**Proteome of Streptomyces coelicolor M1152 mycelium before phosphate depletion in batch fermentation [1-380 of 1902]**

M1152 is an engineered derivative of S. coelicolor M145 built as a host for expressing foreign antibiotic gene clusters: the actinorhodin, undecylprodigiosin, coelimycin and calcium-dependent antibiotic clusters are deleted, and it carries a point mutation in the RNA polymerase gene rpoB. It grows more slowly than M145 and, in batch fermentation on glucose and glutamate, exhausts the medium's phosphate at about 47 h. Mycelium was sampled at 33 h, during growth.

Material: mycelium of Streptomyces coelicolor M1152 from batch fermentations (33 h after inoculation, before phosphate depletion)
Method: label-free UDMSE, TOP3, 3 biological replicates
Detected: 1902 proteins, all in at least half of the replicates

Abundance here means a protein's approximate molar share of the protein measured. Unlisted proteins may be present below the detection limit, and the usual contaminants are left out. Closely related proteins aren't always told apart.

Gene or accession	Description	Abundance (%)	Found in
tuf1	Elongation factor Tu-1	0.64	3/3
groEL1	Chaperonin GroEL 1	0.62	3/3
gap	Glyceraldehyde-3-phosphate dehydrogenase	0.6	3/3
scoF	Cold shock protein ScoF	0.58	3/3
groEL2	Chaperonin GroEL 2	0.55	3/3
rplF	Large ribosomal subunit protein uL6	0.53	3/3
SCO5776	glutamate binding protein	0.52	3/3
SCO3899	Myo-inositol-1-phosphate synthase GAPDH-like domain-containing protein	0.5	3/3
rplI	Large ribosomal subunit protein bL9	0.5	3/3
SCO2180	putative dihydrolipoamide dehydrogenase	0.49	3/3
rplS	Large ribosomal subunit protein bL19	0.49	3/3
eno1	Enolase 1	0.49	3/3
rplE	Large ribosomal subunit protein uL5	0.49	3/3
rpsJ	Small ribosomal subunit protein uS10	0.48	3/3
SCO4505	cold shock protein	0.47	3/3
SCO4809	succinyl CoA synthetase alpha chain	0.47	3/3
SCO5477	putative oligopeptide-binding lipoprotein	0.45	3/3
fusA	Elongation factor G 1	0.44	3/3
SCO1998	30S ribosomal protein S1	0.44	3/3
rplB	Large ribosomal subunit protein uL2	0.44	3/3
rpsB	Small ribosomal subunit protein uS2	0.44	3/3
rplQ	Large ribosomal subunit protein bL17	0.43	3/3
rplR	Large ribosomal subunit protein uL18	0.43	3/3
sucC1	Succinate--CoA ligase [ADP-forming] subunit beta 1	0.42	3/3
rpoA	DNA-directed RNA polymerase subunit alpha	0.42	3/3
rplN	Large ribosomal subunit protein uL14	0.42	3/3
rpsE	Small ribosomal subunit protein uS5	0.42	3/3
atpA	ATP synthase subunit alpha	0.41	3/3
dnaK	Chaperone protein DnaK	0.41	3/3
SCO5178	putative sulfurylase	0.41	3/3
rplO	Large ribosomal subunit protein uL15	0.41	3/3
SCO4164	putative thiosulfate sulfurtransferase	0.4	3/3
rpsM	Small ribosomal subunit protein uS13	0.4	3/3
tsf	Elongation factor Ts	0.4	3/3
SCO4704	50S ribosomal protein L23	0.4	3/3
rplM	Large ribosomal subunit protein uL13	0.4	3/3
rpsO	Small ribosomal subunit protein uS15	0.39	3/3
SCO5281	putative 2-oxoglutarate dehydrogenase	0.39	3/3
SCO5777	glutamate uptake system ATP-binding protein	0.39	3/3
SCO4366	putative phosphoserine aminotransferase	0.38	3/3
rplA	Large ribosomal subunit protein uL1	0.38	3/3
ilvC1	Ketol-acid reductoisomerase (NADP(+)) 1	0.37	3/3
groES	Co-chaperonin GroES	0.37	3/3
SCO4837	serine hydroxymethyltransferase	0.37	3/3
rspG	Small ribosomal subunit protein uS7	0.37	3/3
rplJ	Large ribosomal subunit protein uL10	0.37	3/3
atpD	ATP synthase subunit beta	0.36	3/3
SCO6124	Uncharacterized protein	0.36	3/3
rpmC	Large ribosomal subunit protein uL29	0.36	3/3
rpsF	Small ribosomal subunit protein bS6	0.36	3/3
SCO5999	aconitase	0.35	3/3
mdh	Malate dehydrogenase	0.35	3/3
rpsC	Small ribosomal subunit protein uS3	0.35	3/3
rpsD	Small ribosomal subunit protein uS4	0.35	3/3
SCO2181	putative dihydrolipoamide succinyltransferase	0.35	3/3
ectD	Ectoine dioxygenase	0.35	3/3
atpF	ATP synthase subunit b	0.35	3/3
tig	Trigger factor	0.34	3/3
SCO2736	citrate synthase.	0.34	3/3
rpmE	Large ribosomal subunit protein bL31	0.34	3/3
rplK	Large ribosomal subunit protein uL11	0.34	3/3
rplT	Large ribosomal subunit protein bL20	0.34	3/3
rpoC	DNA-directed RNA polymerase subunit beta'	0.33	3/3
SCO7000	isocitrate dehydrogenase	0.33	3/3
rplC	Large ribosomal subunit protein uL3	0.33	3/3
SCO7510	peptidyl-prolyl cis-trans isomerase	0.33	3/3
ilvD	Dihydroxy-acid dehydratase	0.33	3/3
rpsP	Small ribosomal subunit protein bS16	0.32	3/3
SCO5775	glutamate permease	0.32	3/3
rpoB	DNA-directed RNA polymerase subunit beta	0.32	3/3
rpsI	Small ribosomal subunit protein uS9	0.31	3/3
SCO4645	aspartate aminotransferase	0.31	3/3
SCO1965	putative export associated protein	0.3	3/3
rpsQ	Small ribosomal subunit protein uS17	0.3	3/3
pnp	Polyribonucleotide nucleotidyltransferase	0.3	3/3
rplX	Large ribosomal subunit protein uL24	0.3	3/3
SCO3375	putative Lsr2-like protein	0.29	3/3
infC	Translation initiation factor IF-3	0.29	3/3
rplV	Large ribosomal subunit protein uL22	0.29	3/3
gpmA	2,3-bisphosphoglycerate-dependent phosphoglycerate mutase	0.29	3/3
SCO2008	putative branched chain amino acid binding protein	0.29	3/3
rplD	Large ribosomal subunit protein uL4	0.29	3/3
SCO3607	putative secreted protein	0.28	3/3
ahcY	Adenosylhomocysteinase	0.28	3/3
SCO6009	solute-binding protein	0.28	3/3
SCO5515	probable D-3-phosphoglycerate dehydrogenase	0.28	3/3
ppa	Inorganic pyrophosphatase	0.28	3/3
rpmD	Large ribosomal subunit protein uL30	0.28	3/3
hup1	DNA-binding protein HU 1	0.27	3/3
SCO2640	aspartate semialdehyde dehydrogenase	0.27	3/3
scbA	2-oxo-3-(phosphooxy)propyl 3-oxoalkanoate synthase	0.27	3/3
rpsL	Small ribosomal subunit protein uS12	0.27	3/3
SCO4165	DUF1416 domain-containing protein	0.27	3/3
clpP2	ATP-dependent Clp protease proteolytic subunit 2	0.27	3/3
SCO0200	UspA domain-containing protein	0.26	3/3
rplU	Large ribosomal subunit protein bL21	0.26	3/3
tpiA	Triosephosphate isomerase	0.26	3/3
SCO0199	putative alcohol dehydrogenase	0.26	3/3
infB	Translation initiation factor IF-2	0.26	3/3
SCO1935	transketolase A	0.26	3/3
SCO0204	putative luxR family two-component response regulator	0.26	3/3
SCO4856	putative succinate dehydrogenase flavoprotein subunit	0.26	3/3
rpmA	Large ribosomal subunit protein bL27	0.26	3/3
SCO4277	putative tellurium resistance protein	0.25	3/3
infA	Translation initiation factor IF-1	0.25	3/3
SCO4509	WXG100 family type VII secretion target	0.25	3/3
dapD	2,3,4,5-tetrahydropyridine-2,6-dicarboxylate N-succinyltransferase	0.25	3/3
SCO3767	Co-chaperone DjlA N-terminal domain-containing protein	0.25	3/3
SCO2368	TerD domain-containing protein	0.25	3/3
efp	Elongation factor P	0.25	3/3
rpsH	Small ribosomal subunit protein uS8	0.25	3/3
SCO4253	Phage tail sheath family protein	0.25	3/3
SCO1489	putative DNA-binding protein	0.25	3/3
pdxS	Pyridoxal 5'-phosphate synthase subunit PdxS	0.24	3/3
SCO6531	putative ATP/GTP binding protein	0.24	3/3
leuB	3-isopropylmalate dehydrogenase	0.24	3/3
trxB	Thioredoxin reductase	0.23	3/3
SCO3373	putative Clp-family ATP-binding protease	0.23	3/3
SCO4199	Heparin-binding hemagglutinin	0.23	3/3
rplY	Large ribosomal subunit protein bL25	0.23	3/3
SCO4614	Nucleotide-binding protein SCO4614	0.22	3/3
SCO0641	tellurium resistance protein	0.22	3/3
SCO4770	inosine 5' monophosphate dehydrogenase	0.22	3/3
SCO5396	putative cellulose-binding protein	0.22	3/3
tal2	Transaldolase 2	0.22	3/3
rpsR1	Small ribosomal subunit protein bS18A	0.22	3/3
SCO5838	putative protease	0.22	3/3
SCO4293	putative threonine synthase	0.22	3/3
fba	Fructose-bisphosphate aldolase	0.22	3/3
clpP1	ATP-dependent Clp protease proteolytic subunit 1	0.22	3/3
metK	S-adenosylmethionine synthase	0.21	3/3
glyQS	Glycine--tRNA ligase	0.21	3/3
ctaC	Probable cytochrome c oxidase subunit 2	0.21	3/3
SCO1082	putative electron transfer flavoprotein_ beta subunit	0.21	3/3
SCO4295	cold shock protein	0.21	3/3
SCO3731	cold-shock protein	0.21	3/3
rpsS	Small ribosomal subunit protein uS19	0.2	3/3
SCO2314	putative integral membrane protein	0.2	3/3
ndk	Nucleoside diphosphate kinase	0.2	3/3
SCO3659	YbjN domain-containing protein	0.2	3/3
SCO2677	putative ABC transpoter ATP-binding protein	0.2	3/3
SCO6551	putative oxidoreductase	0.19	3/3
SCO5357	transcription termination factor Rho	0.19	3/3
pckG	Phosphoenolpyruvate carboxykinase [GTP]	0.19	3/3
chdC	Coproheme decarboxylase	0.19	3/3
pepA	Probable cytosol aminopeptidase	0.19	3/3
ssb2	Single-stranded DNA-binding protein 2	0.19	3/3
secA	Protein translocase subunit SecA	0.19	3/3
rplL	Large ribosomal subunit protein bL12	0.18	3/3
SCO1081	putative electron transfer flavoprotein_ alpha subunit	0.18	3/3
SCO0705	SAM-dependent methyltransferase	0.18	3/3
SCO0681	putative ferredoxin/ferredoxin-NADP reductase (putative secreted protein)	0.18	3/3
SCO3615	putative aspartokinase	0.18	3/3
SCO2158	putative kinase	0.18	3/3
atpH	ATP synthase subunit delta	0.18	3/3
SCO2161	Core domain-containing protein	0.18	3/3
SCO0203	putative two-component sensor	0.18	3/3
SCO0179	putative zinc-containing dehydrogenase	0.18	3/3
SCO6265	gamma-butyrolactone binding protein	0.18	3/3
SCO1993	Methyltransferase domain-containing protein	0.17	2/3
frr	Ribosome-recycling factor	0.17	3/3
SCO3104	DNA methylase adenine-specific domain-containing protein	0.17	3/3
aroC	Chorismate synthase	0.17	3/3
SCO6482	SRPBCC family protein	0.17	3/3
SCO5261	putative malate oxidoreductase	0.17	3/3
SCO1922	putative ABC transporter ATP-binding subunit	0.17	3/3
dnaN	Beta sliding clamp	0.17	3/3
htpG	Chaperone protein HtpG	0.17	3/3
SCO1766	putative glycohydrolase	0.17	3/3
SCO5355	threonine synthase	0.17	3/3
atpG	ATP synthase gamma chain	0.17	3/3
SCO5293	putative oxygenase subunit	0.16	3/3
SCO3877	putative 6-phosphogluconate dehydrogenase	0.16	3/3
SCO1814	putative enoyl-(acyl-carrier-protein) reductase	0.16	3/3
SCO4934	putative lipoprotein	0.16	3/3
SCO3404	cell division protein ftsH homolog	0.16	3/3
SCO7282	putative DNA-binding protein	0.16	3/3
rpmI	Large ribosomal subunit protein bL35	0.16	3/3
SCO1544	Thioredoxin domain-containing protein	0.16	3/3
sodN	Superoxide dismutase [Ni]	0.15	3/3
SCO5837	zinc protease	0.15	3/3
pyrH	Uridylate kinase	0.15	3/3
qcrB	Cytochrome bc1 complex cytochrome b subunit	0.15	3/3
rplP	Large ribosomal subunit protein uL16	0.15	3/3
SCO1860	putative secreted protein	0.15	3/3
SCO5423	pyruvate kinase	0.15	3/3
proS	Proline--tRNA ligase	0.15	3/3
SCO0168	possible regulator protein	0.15	3/3
SCO4855	putative succinate dehydrogenase iron-sulfur subunit	0.15	3/3
SCO5113	BldKB_ putative ABC transport system lipoprotein	0.15	3/3
folD	Bifunctional protein FolD	0.15	3/3
tal1	Transaldolase 1	0.15	3/3
SCO5646	putative solute binding lipoprotein	0.15	3/3
katG	Catalase-peroxidase	0.15	3/3
pgk	Phosphoglycerate kinase	0.15	3/3
SCO4077	hypothetical protein SCD25.13	0.14	3/3
thiC	Phosphomethylpyrimidine synthase	0.14	3/3
gatA	Glutamyl-tRNA(Gln) amidotransferase subunit A	0.14	3/3
pepPI	Xaa-Pro aminopeptidase 1	0.14	3/3
SCO5798	putative secreted protein	0.14	3/3
SCO4294	MoaD/ThiS family protein	0.14	3/3
SCO3808	Maleylpyruvate isomerase family mycothiol-dependent enzyme	0.14	3/3
SCO4637	MaoC-like domain-containing protein	0.14	3/3
SCO7481	Co-chaperone DjlA N-terminal domain-containing protein	0.14	3/3
SCO0247	Sporulation protein	0.14	3/3
ectA	L-2,4-diaminobutyric acid acetyltransferase	0.13	3/3
nusG	Transcription termination/antitermination protein NusG	0.13	3/3
leuD	3-isopropylmalate dehydratase small subunit	0.13	3/3
SCO1638	peptidyl-prolyl cis-trans isomerase	0.13	3/3
SCO2367	TerD domain-containing protein	0.13	3/3
sodF1	Superoxide dismutase [Fe-Zn] 1	0.13	3/3
SCO2369	putative thiol-specific antioxidant protein	0.13	3/3
gyrB	DNA gyrase subunit B	0.13	3/3
SCO3571	putative transcriptional regulator	0.13	3/3
SCO1793	putative secreted protein	0.13	3/3
rbfA	Ribosome-binding factor A	0.12	3/3
glnA	Glutamine synthetase	0.12	3/3
aspS	Aspartate--tRNA ligase	0.12	3/3
SCO0216	nitrate reductase alpha chain NarG2	0.12	3/3
SCO3768	putative translocase protein	0.12	3/3
SCO2643	aminopeptidase N	0.12	3/3
SCO2557	DUF3097 domain-containing protein	0.12	3/3
SCO5032	alkyl hydroperoxide reductase	0.12	3/3
SCO0379	catalase (EC 1.11.1.6)	0.12	3/3
SCO0608	putative regulatory protein	0.12	3/3
SCO0503	Chlorophyllase	0.12	3/3
SCO6008	probable transcriptional repressor protein	0.12	3/3
rpsK	Small ribosomal subunit protein uS11	0.12	3/3
SCO5774	glutamate permease	0.12	3/3
SCO6663	transketolase B	0.12	3/3
argH	Argininosuccinate lyase	0.12	3/3
SCO2168	PspA/IM30 family protein	0.12	3/3
SCO6658	6-phosphogluconate dehydrogenase	0.12	3/3
purH	Bifunctional purine biosynthesis protein PurH	0.12	3/3
pyrB	Aspartate carbamoyltransferase catalytic subunit	0.12	3/3
SCO2592	Exopolysaccharide phosphotransferase SCO2592	0.12	3/3
SCO0214	Pyridoxamine 5'-phosphate oxidase family protein	0.11	3/3
nrdJ	Vitamin B12-dependent ribonucleotide reductase	0.11	3/3
SCO4857	putative succinate dehydrogenase membrane subunit	0.11	3/3
SCO4636	UPF0336 protein SCO4636	0.11	3/3
SCO5389	Uncharacterized protein	0.11	3/3
ctaD1	Probable cytochrome c oxidase subunit 1-alpha	0.11	3/3
SCO2911	MoaD/ThiS family protein	0.11	3/3
SCO2013	putative two-component system response regulator	0.11	3/3
SCO5044	fumarate hydratase class I	0.11	3/3
SCO1839	putative transcriptional regulator	0.11	3/3
SCO6638	GmrSD restriction endonucleases N-terminal domain-containing protein	0.11	3/3
priA	Phosphoribosyl isomerase A	0.11	3/3
SCO5047	Fructose-1,6-bisphosphatase	0.11	3/3
SCO7040	glyceraldehyde-3-phosphate dehydrogenase	0.11	3/3
topA	DNA topoisomerase 1	0.11	3/3
SCO5367	ATP synthase A chain	0.11	3/3
SCO4921	putative acyl-CoA carboxylase complex A subunit	0.11	3/3
SCO0167	UspA domain-containing protein	0.11	3/3
ppc	Phosphoenolpyruvate carboxylase	0.11	3/3
SCO4232	putative transcriptional factor regulator	0.11	3/3
SCO4252	Phage tail protein	0.11	3/3
alaS	Alanine--tRNA ligase	0.11	3/3
SCO2183	putative pyruvate dehydrogenase E1 component	0.11	3/3
SCO2461	putative secreted protein	0.1	3/3
SCO5275	putative ATP/GTP binding protein	0.1	3/3
SCO5329	DUF262 domain-containing protein	0.1	3/3
SCO6267	NmrA-like domain-containing protein	0.1	3/3
SCO4493	putative asnC-family transcriptional regulator	0.1	3/3
rpmB1	Large ribosomal subunit protein bL28A	0.1	3/3
SCO4885	putative lipoprotein	0.1	3/3
thyX	Flavin-dependent thymidylate synthase	0.1	3/3
SCO2951	putative malate oxidoreductase	0.1	3/3
SCO2999	Uncharacterized protein	0.1	3/3
SCO2611	rod shape-determining protein	0.1	3/3
pgi1	Glucose-6-phosphate isomerase 1	0.1	3/3
SCO2789	glucosamine-fructose-6-phosphate aminotransferase	0.1	3/3
argG	Argininosuccinate synthase	0.1	3/3
SCO5405	putative transcriptional regulator	0.1	3/3
SCO2377	putative aldo/keto reductase	0.1	3/3
adk	Adenylate kinase	0.1	3/3
valS	Valine--tRNA ligase	0.1	3/3
SCO2210	glutamine synthetase	0.099	3/3
pheT	Phenylalanine--tRNA ligase beta subunit	0.098	3/3
SCO2625	Uncharacterized N-acetyltransferase SCO2625	0.098	3/3
SCO4771	putative inosine-5'-monophosphate dehydrogenase	0.098	3/3
ectC	L-ectoine synthase	0.098	3/3
SCO3581	GatB/YqeY domain-containing protein	0.098	3/3
purQ	Phosphoribosylformylglycinamidine synthase subunit PurQ	0.096	3/3
gatB	Aspartyl/glutamyl-tRNA(Asn/Gln) amidotransferase subunit B	0.095	3/3
upp	Uracil phosphoribosyltransferase	0.095	3/3
SCO4086	amidophosphoribosyltransferase	0.095	3/3
add1	Adenosine deaminase 1	0.095	3/3
SCO3097	putative secreted protein	0.094	3/3
prcA	Proteasome subunit alpha	0.094	3/3
SCO4689	Cupin type-2 domain-containing protein	0.094	3/3
SCO0213	putative nitrate/nitrite transporter protein	0.094	3/3
SCO0805	putative prolyl aminopeptidase.	0.093	3/3
SCO6102	putative nitrite/sulphite reductase	0.092	3/3
SCO1511	DUF349 domain-containing protein	0.091	3/3
SCO4179	Ferric nitrobindin-like protein	0.091	3/3
SCO6660	Glucose-6-phosphate dehydrogenase assembly protein OpcA	0.09	3/3
SCO5024	putative oxidoreductase	0.09	3/3
SCO1798	putative ABC transporter ATP-binding subunit	0.089	3/3
SCO2390	3-oxoacyl-[acyl-carrier-protein] synthase II	0.089	3/3
SCO6310	putative cytochrome P450	0.089	3/3
SCO2599	Ribonuclease E	0.088	3/3
clpX	ATP-dependent Clp protease ATP-binding subunit ClpX	0.088	3/3
ftsZ	Cell division protein FtsZ	0.088	3/3
SCO2497	DUS-like FMN-binding domain-containing protein	0.088	3/3
SCO5111	putative GTP-binding protein	0.088	3/3
SCO5223	Bifunctional albaflavenone monooxygenase/terpene synthase	0.087	3/3
ispG2	4-hydroxy-3-methylbut-2-en-1-yl diphosphate synthase (flavodoxin) 2	0.087	3/3
SCO1815	probable 3-oxacyl-(acyl-carrier-protein) reductase	0.087	3/3
SCO5586	signal recognition particle protein	0.087	3/3
SCO2792	araC-family transcriptional regulator	0.086	3/3
SCO6097	sulfate adenylyltransferase subunit 1	0.086	3/3
clpB	Chaperone protein ClpB	0.086	3/3
prs	Ribose-phosphate pyrophosphokinase	0.086	3/3
SCO0682	Uncharacterized protein	0.086	3/3
prcB	Proteasome subunit beta	0.086	3/3
SCO0563	WGR domain-containing protein	0.086	3/3
SCO1647	Proteasome accessory factor PafA2	0.085	3/3
purL	Phosphoribosylformylglycinamidine synthase subunit PurL	0.085	3/3
gltX	Glutamate--tRNA ligase	0.084	3/3
SCO3859	putative DNA-binding protein	0.084	3/3
SCO1849	cobalamin biosynthesis protein.	0.083	3/3
SCO4683	NADP-specific glutamate dehydrogenase	0.082	3/3
SCO4352	putative oxidoreductase	0.082	3/3
SCO2164	putative integral membrane efflux protein	0.081	3/3
SCO6981	probable ABC transport protein_ ATP-binding component.	0.081	3/3
SCO6469	putative acyl-CoA dehydrogenase	0.081	3/3
SCO1254	putative adenylosuccino lyase	0.081	3/3
SCO5399	probable acetoacetyl-coA thiolase	0.08	3/3
SCO3575	Endoribonuclease L-PSP/chorismate mutase-like domain-containing protein	0.08	3/3
SCO6349	putative transcriptional regulator	0.08	3/3
SCO2635	putative aminopeptidase	0.08	3/3
SCO4328	putative lipoprotein	0.079	3/3
leuA	2-isopropylmalate synthase	0.078	3/3
SCO4947	nitrate reductase alpha chain NarG3	0.078	3/3
msiK	Diacetylchitobiose uptake system ATP-binding protein MsiK	0.078	3/3
SCO4958	cystathionine gamma-synthase	0.078	3/3
glmU	Bifunctional protein GlmU	0.077	3/3
SCO3182	UTP-glucose-1-phosphate uridylyltransferase	0.076	3/3
SCO3420	putative aldehyde dehydrogenase	0.076	3/3
SCO3862	putative membrane protein	0.076	3/3
SCO4677	putative regulatory protein	0.076	3/3
SCO2300	C4-type zinc ribbon domain-containing protein	0.076	3/3
SCO1925	Fe-S cluster assembly protein SufB	0.076	3/3
purA	Adenylosuccinate synthetase	0.076	3/3
SCO1517	putative secreted protein	0.076	3/3
SCO4091	putative DNA-binding protein	0.075	3/3
SCO2887	putative membrane protein.	0.075	3/3
ahpD	Alkyl hydroperoxide reductase AhpD	0.075	3/3
SCO4577	putative helicase	0.075	3/3
SCO3111	putative ABC transport system ATP-binding protein	0.075	3/3
acsA	Acetyl-coenzyme A synthetase	0.074	3/3
SCO5535	putative carboxyl transferase	0.074	3/3
SCO5166	putative helicase	0.074	3/3
SCO5745	conserved hypothetical protein SC9A10.09	0.073	3/3
SCO0525	SAM-dependent methyltransferase	0.073	3/3
SCO5512	acetolactate synthase	0.073	3/3
SCO6198	putative secreted protein	0.073	3/3
SCO3092	putative oxidoreductase	0.072	3/3
SCO6105	putative regulatory protein	0.072	3/3
thrS	Threonine--tRNA ligase	0.072	3/3
tri1	Tricorn protease homolog 1	0.072	3/3
SCO4244	Uncharacterized protein	0.072	3/3
def4	Peptide deformylase 4	0.072	3/3
aroH	Phospho-2-dehydro-3-deoxyheptonate aldolase	0.072	3/3
SCO4739	putative lipoprotein	0.071	3/3
SCO5285	ATP-dependent protease	0.071	3/3
SCO4127	putative ATP/GTP-binding protein	0.071	3/3
SCO4774	putative glycerol phosphate dehydrogenase	0.071	3/3
SCO5806	TerD domain-containing protein	0.071	3/3
SCO4092	ATP-dependent helicase	0.07	3/3
SCO2594	Exopolysaccharide phosphotransferase SCO2594	0.069	3/3
SCO5144	putative acyl CoA isomerase	0.069	3/3
SCO2299	putative bifunctional protein (ribonuclease H/phosphoglycerate mutase)	0.069	3/3
SCO3109	putative transcriptional-repair coupling factor	0.069	3/3
ilvE	Probable branched-chain-amino-acid aminotransferase	0.068	3/3
SCO5836	DNA gyrase-like protein	0.068	3/3
rsbV	Anti-sigma-B factor antagonist	0.068	3/3
gyrA	DNA gyrase subunit A	0.067	3/3
SCO6046	peptidyl-tRNA hydrolase	0.067	3/3

Translation elongation factors, ribosomal proteins, GroEL chaperonins and central metabolic enzymes such as glyceraldehyde-3-phosphate dehydrogenase, enolase and succinyl-CoA synthetase dominate the list. Glutamate binding and uptake proteins (SCO5776, SCO5777) are among the most abundant, reflecting glutamate in the medium.